RNA-binding (RRM/RBD/RNP motifs) family protein (MDF20.11), Arabidopsis thaliana

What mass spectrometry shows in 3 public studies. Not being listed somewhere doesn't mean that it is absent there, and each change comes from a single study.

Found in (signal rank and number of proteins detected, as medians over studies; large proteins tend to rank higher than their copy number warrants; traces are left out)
• mature pollen — rank 2300 of 3700 (1 study)
• whole plant — rank 5000 of 10000 (1 study)

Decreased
• Cvi-0 vs Col-0, imbibed seeds, polysomal fraction, in seeds of Arabidopsis thaliana accession Cvi-0 vs seeds of Arabidopsis thaliana accession Col-0: 3.1-fold (n=3)